**tim21 (Mitochondrial import inner membrane translocase subunit tim21), Neurospora crassa**

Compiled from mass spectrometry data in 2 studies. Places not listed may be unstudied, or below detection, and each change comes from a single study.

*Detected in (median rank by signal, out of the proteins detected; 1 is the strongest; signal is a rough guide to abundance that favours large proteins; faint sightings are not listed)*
* cultured cells | #1500 of 3600 (1 study)
* conidia | #2200 of 3600 (1 study)
* mycelium | #2500 of 3600 (1 study)